CD630_14590 – 5-nitroimidazole antibiotic resistance protein in Clostridioides difficile

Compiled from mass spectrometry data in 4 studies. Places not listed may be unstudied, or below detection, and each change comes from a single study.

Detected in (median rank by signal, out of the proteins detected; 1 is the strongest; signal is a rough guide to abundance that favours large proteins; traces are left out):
• cultured cells — rank 280 of 1600 (3 studies, 240 to 540)
• cultured cells (Clostridioides difficile with Agathobacter rectalis) — rank 430 of 1700 (1 study)

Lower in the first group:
• spores of Clostridioides difficile 630 vs vegetative cells of Clostridioides difficile 630 grown in culture | spores vs vegetative cells | 2.9-fold (n=3)